Title: Chlorocebus sabaeus GTF3C2 (General transcription factor IIIC subunit 2)

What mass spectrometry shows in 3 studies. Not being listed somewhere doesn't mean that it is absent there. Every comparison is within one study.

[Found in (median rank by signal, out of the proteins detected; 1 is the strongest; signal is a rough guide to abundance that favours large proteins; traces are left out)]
Vero E6 cells (Chlorocebus sabaeus with Severe acute respiratory syndrome coronavirus 2) | #1300 of 5200 (2 studies, 1100 to 1400)
Vero E6 cells | #1400 of 5100 (2 studies, 1300 to 1400)
COS-7 cells | #2800 of 7900 (1 study)